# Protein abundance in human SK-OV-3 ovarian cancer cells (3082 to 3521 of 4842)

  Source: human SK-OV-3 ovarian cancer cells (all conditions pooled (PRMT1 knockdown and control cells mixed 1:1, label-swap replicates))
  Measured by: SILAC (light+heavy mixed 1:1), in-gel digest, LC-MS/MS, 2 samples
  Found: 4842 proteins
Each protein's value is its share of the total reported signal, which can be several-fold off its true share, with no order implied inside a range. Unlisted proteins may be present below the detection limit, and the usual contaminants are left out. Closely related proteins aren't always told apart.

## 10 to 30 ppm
ABCD1 (ATP-binding cassette sub-family D member 1); ACP2 (Lysosomal acid phosphatase); ACSF3 (Malonate--CoA ligase ACSF3, mitochondrial); ACTBL2 (Beta-actin-like protein 2); AFG2B (ATPase family gene 2 protein homolog B); ANAPC1 (Anaphase-promoting complex subunit 1); ARHGAP18 (Rho GTPase-activating protein 18); ARHGAP5 (Rho GTPase-activating protein 5); ARIH1 (E3 ubiquitin-protein ligase ARIH1); ATAD2 (ATPase family AAA domain-containing protein 2); ATG101 (Autophagy-related protein 101); ATG4B (Cysteine protease ATG4B); ATXN7L3B (Ataxin-7-like protein 3B); AXL (Tyrosine-protein kinase receptor UFO); BAK1 (Bcl-2 homologous antagonist/killer); BCCIP (BRCA2 and CDKN1A-interacting protein); BLOC1S3 (Biogenesis of lysosome-related organelles complex 1 subunit 3); BNIP1 (Vesicle transport protein SEC20); CBR4 (3-oxoacyl-[acyl-carrier-protein] reductase); CCDC154 (Coiled-coil domain-containing protein 154); CDK7 (Cyclin-dependent kinase 7); CEP131 (Centrosomal protein of 131 kDa); CHCHD2/CHCHD2P9 (Coiled-coil-helix-coiled-coil-helix domain-containing protein 2); CHRAC1 (Chromatin accessibility complex protein 1); CIAO1 (Probable cytosolic iron-sulfur protein assembly protein CIAO1); CLCN7 (H(+)/Cl(-) exchange transporter 7); CLN6 (Ceroid-lipofuscinosis neuronal protein 6); COG4 (Conserved oligomeric Golgi complex subunit 4).
COPS7B (COP9 signalosome complex subunit 7b); COQ6 (Ubiquinone biosynthesis monooxygenase COQ6, mitochondrial); CRYBG3 (Very large A-kinase anchor protein); CTTNBP2NL (CTTNBP2 N-terminal-like protein); DDX52 (Probable ATP-dependent RNA helicase DDX52); DHRS11 (Dehydrogenase/reductase SDR family member 11); DHX8 (ATP-dependent RNA helicase DHX8); DIAPH2 (Protein diaphanous homolog 2); DIP2C (Disco-interacting protein 2 homolog C); DOCK5 (Dedicator of cytokinesis protein 5); EIF2B3 (Translation initiation factor eIF2B subunit gamma); ELOVL1 (Very long chain fatty acid elongase 1); ELP2 (Elongator complex protein 2); EMC4 (ER membrane protein complex subunit 4); EXOSC8 (Exosome complex component RRP43); FADD (FAS-associated death domain protein); FBXL18 (F-box/LRR-repeat protein 18); FBXO22 (F-box only protein 22); FHIP2A (FHF complex subunit HOOK interacting protein 2A); FIP1L1 (Pre-mRNA 3'-end-processing factor FIP1); FOCAD (Focadhesin); GALNS (N-acetylgalactosamine-6-sulfatase); GATAD2B (Transcriptional repressor p66-beta); GGCX (Vitamin K-dependent gamma-carboxylase); GNL2 (Nucleolar GTP-binding protein 2); GOLGA4 (Golgin subfamily A member 4); GSTT1 (Glutathione S-transferase theta-1); GUF1 (Translation factor GUF1, mitochondrial).
H2BC12 (Histone H2B type 1-K); HMCES (Abasic site processing protein HMCES); IAH1 (Isoamyl acetate-hydrolyzing esterase 1 homolog); IBA57 (Iron-sulfur cluster assembly factor IBA57, mitochondrial); IGBP1 (Immunoglobulin-binding protein 1); IRGQ (Immunity-related GTPase family Q protein); ITM2B (Integral membrane protein 2B); KDM3B (Lysine-specific demethylase 3B); KIF12 (Kinesin-like protein KIF12); KIFC1 (Kinesin-like protein KIFC1); KTI12 (Protein KTI12 homolog); LAMB2 (Laminin subunit beta-2); LARP7 (La-related protein 7); LEO1 (RNA polymerase-associated protein LEO1); LMAN2L (VIP36-like protein); LPCAT2 (Lysophosphatidylcholine acyltransferase 2); LRSAM1 (E3 ubiquitin-protein ligase LRSAM1); LYN (Tyrosine-protein kinase Lyn); LYRM4 (LYR motif-containing protein 4); MARK2 (Serine/threonine-protein kinase MARK2); MCUR1 (Mitochondrial calcium uniporter regulator 1); MDC1 (Mediator of DNA damage checkpoint protein 1); MED15 (Mediator of RNA polymerase II transcription subunit 15); MET (Hepatocyte growth factor receptor); MLKL (Mixed lineage kinase domain-like protein); MOSPD2 (Motile sperm domain-containing protein 2); MPHOSPH10 (U3 small nucleolar ribonucleoprotein protein MPP10); MRI1 (Methylthioribose-1-phosphate isomerase).
MRPL23 (Large ribosomal subunit protein uL23m); MRPS10 (Small ribosomal subunit protein uS10m); MRPS14 (Small ribosomal subunit protein uS14m); MRPS22 (Small ribosomal subunit protein mS22); MRPS24 (Small ribosomal subunit protein uS3m); MRPS27 (Small ribosomal subunit protein mS27); MTR (Methionine synthase); MVK (Mevalonate kinase); NAXD (ATP-dependent (S)-NAD(P)H-hydrate dehydratase); NBAS (NBAS subunit of NRZ tethering complex); NBN (Nibrin); NCDN (Neurochondrin); NDC80 (Kinetochore protein NDC80 homolog); NDUFA11 (NADH dehydrogenase [ubiquinone] 1 alpha subcomplex subunit 11); NDUFS4 (NADH dehydrogenase [ubiquinone] iron-sulfur protein 4, mitochondrial); NHP2 (H/ACA ribonucleoprotein complex subunit 2); NIFK (MKI67 FHA domain-interacting nucleolar phosphoprotein); NKRF (NF-kappa-B-repressing factor); NMRAL1 (NmrA-like family domain-containing protein 1); NOVA2/NOVA1 (RNA-binding protein Nova-2); NR2C2AP (Nuclear receptor 2C2-associated protein); NT5DC3 (5'-nucleotidase domain-containing protein 3); NUP210 (Nuclear pore membrane glycoprotein 210); NXN (Nucleoredoxin); OARD1 (ADP-ribose glycohydrolase OARD1); OSGEP (tRNA N6-adenosine threonylcarbamoyltransferase); OTUD6B (Deubiquitinase OTUD6B); P3H4 (Endoplasmic reticulum protein SC65).
PAK4 (Serine/threonine-protein kinase PAK 4); PCK2 (Phosphoenolpyruvate carboxykinase [GTP], mitochondrial); PDAP1 (28 kDa heat- and acid-stable phosphoprotein); PDXP (Chronophin); PEDS1 (Plasmanylethanolamine desaturase 1); PEX14 (Peroxisomal membrane protein PEX14); PHACTR4 (Phosphatase and actin regulator 4); PHKB (Phosphorylase b kinase regulatory subunit beta); PNO1 (RNA-binding protein PNO1); POGLUT2 (Protein O-glucosyltransferase 2); POGZ (Pogo transposable element with ZNF domain); POLR2K (DNA-directed RNA polymerases I, II, and III subunit RPABC4); POMP (Proteasome maturation protein); PPP1R10 (Serine/threonine-protein phosphatase 1 regulatory subunit 10); PPP1R12C (Protein phosphatase 1 regulatory subunit 12C); PPP1R21 (Protein phosphatase 1 regulatory subunit 21); PPP6R1 (Serine/threonine-protein phosphatase 6 regulatory subunit 1); PPP6R3 (Serine/threonine-protein phosphatase 6 regulatory subunit 3); PRCP (Lysosomal Pro-X carboxypeptidase); PREPL (Prolyl endopeptidase-like); PRKCI (Protein kinase C iota type); PRPSAP2 (Phosphoribosyl pyrophosphate synthase-associated protein 2); PSEN1 (Presenilin-1); PSME3IP1 (PSME3-interacting protein); PUS1 (Pseudouridylate synthase 1 homolog); PVR (Poliovirus receptor); RAB24 (Ras-related protein Rab-24); RAB27A (Ras-related protein Rab-27A).
RAP2C (Ras-related protein Rap-2c); RBIS (Ribosomal biogenesis factor); RBP1 (Retinol-binding protein 1); RDH13 (Retinol dehydrogenase 13); RFK (Riboflavin kinase); RFX1 (MHC class II regulatory factor RFX1); RHOF (Rho-related GTP-binding protein RhoF); RHOT1 (Mitochondrial Rho GTPase 1); RPA3 (Replication protein A 14 kDa subunit); RPL26L1 (Ribosomal protein uL24-like); RPS6KA4 (Ribosomal protein S6 kinase alpha-4); RRP7A (Ribosomal RNA-processing protein 7 homolog A); RUSF1 (RUS family member 1); SAP30BP (SAP30-binding protein); SCAF11 (Protein SCAF11); SDF2L1 (Stromal cell-derived factor 2-like protein 1); SEMA4B (Semaphorin-4B); SFT2D2 (Vesicle transport protein SFT2B); SHOC2 (Leucine-rich repeat protein SHOC-2); SHROOM1 (Protein Shroom1); SLC35B2 (Adenosine 3'-phospho 5'-phosphosulfate transporter 1); SLC4A1AP (Kanadaptin); SMARCD1 (SWI/SNF-related matrix-associated actin-dependent regulator of chromatin subfamily D member 1); SMYD5 (Protein-lysine N-trimethyltransferase SMYD5); SNX15 (Sorting nexin-15); SPANXC/SPANXD/SPANXA1 (Sperm protein associated with the nucleus on the X chromosome C); SPECC1L (Cytospin-A); SQLE (Squalene monooxygenase).
SRC (Proto-oncogene tyrosine-protein kinase Src); STING1 (Stimulator of interferon genes protein); STK24 (Serine/threonine-protein kinase 24); STK38 (Serine/threonine-protein kinase 38); SUN1 (SUN domain-containing protein 1); SVIL (Supervillin); SYVN1 (E3 ubiquitin-protein ligase synoviolin); TBC1D13 (TBC1 domain family member 13); TFCP2 (Alpha-globin transcription factor CP2); TIMM23/TIMM23B (Mitochondrial import inner membrane translocase subunit Tim23); TMEM214 (Transmembrane protein 214); TOMM20 (Mitochondrial import receptor subunit TOM20 homolog); TOR1AIP2 (Torsin-1A-interacting protein 2); TP53RK (EKC/KEOPS complex subunit TP53RK); TPMT (Thiopurine S-methyltransferase); TPX2 (Targeting protein for Xklp2); TRAM1 (Translocating chain-associated membrane protein 1); TRIR (Telomerase RNA component interacting RNase); TTC39C (Tetratricopeptide repeat protein 39C); TUBA1C (Tubulin alpha-1C chain); UBE2C (Ubiquitin-conjugating enzyme E2 C); UCK2 (Uridine-cytidine kinase 2); UEVLD (Ubiquitin-conjugating enzyme E2 variant 3); UFSP2 (Ufm1-specific protease 2); UQCR10 (Cytochrome b-c1 complex subunit 9); USP25 (Ubiquitin carboxyl-terminal hydrolase 25); UTP14A (U3 small nucleolar RNA-associated protein 14 homolog A); UTP18 (U3 small nucleolar RNA-associated protein 18 homolog).
VPS11 (Vacuolar protein sorting-associated protein 11 homolog); VPS51 (Vacuolar protein sorting-associated protein 51 homolog); WASH3P/WASH2P/WASHC1/… (Putative WAS protein family homolog 3); WRNIP1 (ATPase WRNIP1); YIPF5 (Protein YIPF5); ZC3H18 (Zinc finger CCCH domain-containing protein 18); ZNF593 (Zinc finger protein 593).

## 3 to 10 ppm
AACS (Acetoacetyl-CoA synthetase); AAR2 (Protein AAR2 homolog); ABCC3 (ATP-binding cassette sub-family C member 3); ADI1 (Acireductone dioxygenase); AGO1 (Protein argonaute-1); AKR1B15 (Aldo-keto reductase family 1 member B15); AKT2 (RAC-beta serine/threonine-protein kinase); ALKBH5 (RNA demethylase ALKBH5); ANKLE2 (Ankyrin repeat and LEM domain-containing protein 2); ANKS1A (Ankyrin repeat and SAM domain-containing protein 1A); AP5S1 (AP-5 complex subunit sigma-1); APOOL (MICOS complex subunit MIC27); ARAP1 (Arf-GAP with Rho-GAP domain, ANK repeat and PH domain-containing protein 1); ARLN (Sarcoplasmic/endoplasmic reticulum calcium ATPase regulator ARLN); ASNS (Asparagine synthetase [glutamine-hydrolyzing]); ATRN (Attractin); BAZ1B (Tyrosine-protein kinase BAZ1B); BCAM (Basal cell adhesion molecule); BCKDHA (2-oxoisovalerate dehydrogenase subunit alpha, mitochondrial); BOD1L1 (Biorientation of chromosomes in cell division protein 1-like 1); BRD2 (Bromodomain-containing protein 2); BRI3BP (BRI3-binding protein); CARHSP1 (Calcium-regulated heat-stable protein 1); CBL (E3 ubiquitin-protein ligase CBL); CCDC50 (Coiled-coil domain-containing protein 50); CCDC86 (Coiled-coil domain-containing protein 86); CDK9 (Cyclin-dependent kinase 9).
CNOT3 (CCR4-NOT transcription complex subunit 3); CNOT6L/CNOT6 (CCR4-NOT transcription complex subunit 6-like); COMMD1 (COMM domain-containing protein 1); COMMD4 (COMM domain-containing protein 4); COMMD6 (COMM domain-containing protein 6); COQ5 (2-methoxy-6-polyprenyl-1,4-benzoquinol methylase, mitochondrial); COQ7 (NADPH-dependent 3-demethoxyubiquinone 3-hydroxylase, mitochondrial); COQ9 (Ubiquinone biosynthesis protein COQ9, mitochondrial); COX5A (Cytochrome c oxidase subunit 5A, mitochondrial); COX7A2L (Cytochrome c oxidase subunit 7A2-like, mitochondrial); CSTF2T (Cleavage stimulation factor subunit 2 tau variant); CTSL/CTSL3P (Procathepsin L); CXorf38 (Uncharacterized protein CXorf38); CYBC1 (Cytochrome b-245 chaperone 1); DBR1 (Lariat debranching enzyme); DCK (Deoxycytidine kinase); DCTPP1 (dCTP pyrophosphatase 1); DENND4C (DENN domain-containing protein 4C); DHX40 (Probable ATP-dependent RNA helicase DHX40); DIS3L2 (DIS3-like exonuclease 2); DNAJB6 (DnaJ homolog subfamily B member 6); DNAJC21 (DnaJ homolog subfamily C member 21); DOCK9 (Dedicator of cytokinesis protein 9); EARS2 (Nondiscriminating glutamyl-tRNA synthetase EARS2, mitochondrial); EEF2K (Eukaryotic elongation factor 2 kinase); EEFSEC (Selenocysteine-specific elongation factor); EFR3A (Protein EFR3 homolog A).
EGLN1 (Egl nine homolog 1); EHBP1 (EH domain-binding protein 1); EIF2D (Eukaryotic translation initiation factor 2D); EP400 (E1A-binding protein p400); EPDR1 (Mammalian ependymin-related protein 1); ERCC2 (General transcription and DNA repair factor IIH helicase subunit XPD); FDX1 (Adrenodoxin, mitochondrial); FN3KRP (Ketosamine-3-kinase); FNDC3B (Fibronectin type III domain-containing protein 3B); GABARAP (Gamma-aminobutyric acid receptor-associated protein); GATAD2A (Transcriptional repressor p66-alpha); GCC2 (GRIP and coiled-coil domain-containing protein 2); GCDH (Glutaryl-CoA dehydrogenase, mitochondrial); GID8 (Glucose-induced degradation protein 8 homolog); GINS4 (DNA replication complex GINS protein SLD5); GIT2 (ARF GTPase-activating protein GIT2); GM2A (Ganglioside GM2 activator); GTF2E2 (Transcription initiation factor IIE subunit beta); GULP1 (PTB domain-containing engulfment adapter protein 1); H6PD (GDH/6PGL endoplasmic bifunctional protein); HEATR6 (HEAT repeat-containing protein 6); HIKESHI (Protein Hikeshi); HMGN1 (Non-histone chromosomal protein HMG-14); HMGN4 (High mobility group nucleosome-binding domain-containing protein 4); HPF1 (Histone PARylation factor 1); IKBKB (Inhibitor of nuclear factor kappa-B kinase subunit beta); IMP3 (U3 small nucleolar ribonucleoprotein protein IMP3).
ITGA2 (Integrin alpha-2); KDM5C (Lysine-specific demethylase 5C); KLHL22 (Kelch-like protein 22); KRI1 (Protein KRI1 homolog); KRTCAP2 (Dolichyl-diphosphooligosaccharide--protein glycosyltransferase subunit KCP2); L2HGDH (L-2-hydroxyglutarate dehydrogenase, mitochondrial); LAMTOR5 (Ragulator complex protein LAMTOR5); LANCL2 (LanC-like protein 2); LEMD3 (Inner nuclear membrane protein Man1); LRRC8A (Volume-regulated anion channel subunit LRRC8A); LSG1 (Large subunit GTPase 1 homolog); LSM14B (Protein LSM14 homolog B); LYAR (Cell growth-regulating nucleolar protein); MAD1L1 (Mitotic spindle assembly checkpoint protein MAD1); MALSU1 (Mitochondrial assembly of ribosomal large subunit protein 1); MAP2K3 (Dual specificity mitogen-activated protein kinase kinase 3); MECOM (Histone-lysine N-methyltransferase MECOM); MECR (Enoyl-[acyl-carrier-protein] reductase, mitochondrial); MED12 (Mediator of RNA polymerase II transcription subunit 12); METTL5 (rRNA N(6)-adenosine-methyltransferase METTL5); MGST1 (Microsomal glutathione S-transferase 1); MICU2 (Calcium uptake protein 2, mitochondrial); MIF4GD (MIF4G domain-containing protein); MIPEP (Mitochondrial intermediate peptidase); MMGT1 (ER membrane protein complex subunit 5); MOCS3 (Adenylyltransferase and sulfurtransferase MOCS3); MORC2 (ATPase MORC2).
MPDZ (Multiple PDZ domain protein); MRPL13 (Large ribosomal subunit protein uL13m); MTCL1 (Microtubule cross-linking factor 1); MTMR12 (Myotubularin-related protein 12); MYCBP (c-Myc-binding protein); MYL6B (Myosin light chain 6B); NAA40 (N-alpha-acetyltransferase 40); NAGLU (Alpha-N-acetylglucosaminidase); NCAPG2 (Condensin-2 complex subunit G2); NDUFB7 (NADH dehydrogenase [ubiquinone] 1 beta subcomplex subunit 7); NFIX (Nuclear factor 1 X-type); NFKB1 (Nuclear factor NF-kappa-B p105 subunit); NMNAT1 (Nicotinamide/nicotinic acid mononucleotide adenylyltransferase 1); NNT (NAD(P) transhydrogenase, mitochondrial); NOL7 (U3 small nucleolar RNA-associated protein NOL7); NOP9 (Nucleolar protein 9); NT5C2 (Cytosolic purine 5'-nucleotidase); NUP58 (Nucleoporin p58/p45); NUP88 (Nuclear pore complex protein Nup88); OGFOD3 (2-oxoglutarate and iron-dependent oxygenase domain-containing protein 3); OPA3 (Optic atrophy 3 protein); ORC4 (Origin recognition complex subunit 4); P3H3 (Prolyl 3-hydroxylase 3); PANK2 (Pantothenate kinase 2, mitochondrial); PBRM1 (Protein polybromo-1); PCCA (Propionyl-CoA carboxylase alpha chain, mitochondrial); PCYT2 (Ethanolamine-phosphate cytidylyltransferase).
PDE6D (Retinal rod rhodopsin-sensitive cGMP 3',5'-cyclic phosphodiesterase subunit delta); PDHX (Pyruvate dehydrogenase protein X component, mitochondrial); PDLIM2 (PDZ and LIM domain protein 2); PDP1 ([Pyruvate dehydrogenase [acetyl-transferring]]-phosphatase 1, mitochondrial); PDZD11 (PDZ domain-containing protein 11); PEX3 (Peroxisomal biogenesis factor 3); PHLDA2 (Pleckstrin homology-like domain family A member 2); PHPT1 (14 kDa phosphohistidine phosphatase); PIP4K2A (Phosphatidylinositol 5-phosphate 4-kinase type-2 alpha); PLCB4 (1-phosphatidylinositol 4,5-bisphosphate phosphodiesterase beta-4); PLEKHF1 (Pleckstrin homology domain-containing family F member 1); PLK1 (Serine/threonine-protein kinase PLK1); PNPLA2 (Patatin-like phospholipase domain-containing protein 2); POLR1A (DNA-directed RNA polymerase I subunit RPA1); POLR2D (DNA-directed RNA polymerase II subunit RPB4); POU2F1/POU2F3/POU2F2 (POU domain, class 2, transcription factor 1); PPIL4 (Peptidyl-prolyl cis-trans isomerase-like 4); PPP1R9B (Neurabin-2); PPP2R1B (Serine/threonine-protein phosphatase 2A 65 kDa regulatory subunit A beta isoform); PPP3R1 (Calcineurin subunit B type 1); PRKAB1 (5'-AMP-activated protein kinase subunit beta-1); PTPN9 (Tyrosine-protein phosphatase non-receptor type 9); PUM2 (Pumilio homolog 2); PYCR2 (Pyrroline-5-carboxylate reductase 2); Q6ZSR9 (Uncharacterized protein FLJ45252); RAB11FIP5 (Rab11 family-interacting protein 5); RAB6B (Ras-related protein Rab-6B).
RABIF (Guanine nucleotide exchange factor MSS4); RAF1 (RAF proto-oncogene serine/threonine-protein kinase); RBBP5 (Retinoblastoma-binding protein 5); RBM24/RBM38 (RNA-binding protein 24); RBM42 (RNA-binding protein 42); RELCH (RAB11-binding protein RELCH); RGPD3/RGPD4/RGPD1/… (RanBP2-like and GRIP domain-containing protein 3); RICTOR (Rapamycin-insensitive companion of mTOR); RNF14 (E3 ubiquitin-protein ligase RNF14); RNF170 (E3 ubiquitin-protein ligase RNF170); RPIA (Ribose-5-phosphate isomerase); RPS19BP1 (Active regulator of SIRT1); RSF1 (Remodeling and spacing factor 1); SAP130 (Histone deacetylase complex subunit SAP130); SESTD1 (SEC14 domain and spectrin repeat-containing protein 1); SETD7 (Histone-lysine N-methyltransferase SETD7); SFT2D3 (Vesicle transport protein SFT2C); SHMT1 (Serine hydroxymethyltransferase, cytosolic); SMG8 (Nonsense-mediated mRNA decay factor SMG8); SMYD3 (Histone-lysine N-methyltransferase SMYD3); SNRNP27 (U4/U6.U5 small nuclear ribonucleoprotein 27 kDa protein); SNRPN (Small nuclear ribonucleoprotein-associated protein N); SOS1 (Son of sevenless homolog 1); SOWAHC (Ankyrin repeat domain-containing protein SOWAHC); SPC25 (Kinetochore protein Spc25); SPRYD4 (SPRY domain-containing protein 4); SRA1 (Steroid receptor RNA activator 1).
STARD3 (StAR-related lipid transfer protein 3); TACC3 (Transforming acidic coiled-coil-containing protein 3); TAMM41 (Phosphatidate cytidylyltransferase, mitochondrial); TBCC (Tubulin-specific chaperone C); TGOLN2 (Trans-Golgi network integral membrane protein 2); TJP2 (Tight junction protein 2); TM9SF3 (Transmembrane 9 superfamily member 3); TMEM165 (Putative divalent cation/proton antiporter TMEM165); TMEM201 (Transmembrane protein 201); TMEM230 (Transmembrane protein 230); TMEM9 (Proton-transporting V-type ATPase complex assembly regulator TMEM9); TMX2 (Thioredoxin-related transmembrane protein 2); TNPO2 (Transportin-2); TRA2A (Transformer-2 protein homolog alpha); TRABD (TraB domain-containing protein); TRAPPC10 (Trafficking protein particle complex subunit 10); TRAPPC11 (Trafficking protein particle complex subunit 11); TRAPPC12 (Trafficking protein particle complex subunit 12); TRIM26 (Tripartite motif-containing protein 26); TRIO (Triple functional domain protein); TRMT1 (tRNA (guanine(26)-N(2))-dimethyltransferase); TSC2 (Tuberin); TTC28 (Tetratricopeptide repeat protein 28); TXNL4A (Thioredoxin-like protein 4A); UBE2H (Ubiquitin-conjugating enzyme E2 H); UBFD1 (Ubiquitin domain-containing protein UBFD1); UBQLN4 (Ubiquilin-4).
UBR2 (E3 ubiquitin-protein ligase UBR2); UBR7 (Putative E3 ubiquitin-protein ligase UBR7); UNC119B (Protein unc-119 homolog B); UQCC1 (Ubiquinol-cytochrome c reductase complex assembly factor 1); VMA12 (Vacuolar ATPase assembly protein VMA12); VPS35L (VPS35 endosomal protein-sorting factor-like); VPS37A (Vacuolar protein sorting-associated protein 37A); WARS2 (Tryptophan--tRNA ligase, mitochondrial); WASHC3 (WASH complex subunit 3); WBP2 (WW domain-binding protein 2); WDFY3 (WD repeat and FYVE domain-containing protein 3); WDR4 (tRNA (guanine-N(7)-)-methyltransferase non-catalytic subunit WDR4); WDR44 (WD repeat-containing protein 44); WDR46 (WD repeat-containing protein 46); WDR74 (WD repeat-containing protein 74); XPO4 (Exportin-4); YBX3/YBX2 (Y-box-binding protein 3); YEATS4 (YEATS domain-containing protein 4); ZFYVE16 (Zinc finger FYVE domain-containing protein 16); ZNF598 (E3 ubiquitin-protein ligase ZNF598); ZNF787 (Zinc finger protein 787).